# wspD CheW-like domain-containing protein, Pseudomonas aeruginosa [Q9HXT6]

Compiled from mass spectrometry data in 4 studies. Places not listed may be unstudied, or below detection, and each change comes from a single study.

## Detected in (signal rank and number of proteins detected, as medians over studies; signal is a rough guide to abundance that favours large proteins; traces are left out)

cultured cells | #2500 of 4100 (3 studies, 2300 to 2600)

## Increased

Pseudomonas aeruginosa cultured in LB medium to early stationary phase | oxaborole-resistant mutant 5 vs wild type | 2.1x (n=4)
Pseudomonas aeruginosa cultured in LB medium to early stationary phase | oxaborole-resistant mutant 7 vs wild type | 2.3x (n=4)
Pseudomonas aeruginosa cultured in LB medium to early stationary phase | oxaborole-resistant mutant 11 vs wild type | 1.6x (n=4)

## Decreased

Pseudomonas aeruginosa UCBPP-PA14 cells in MOPS minimal medium | nutrient-replete growth vs 48 h nitrogen starvation | 1.8x (n=4)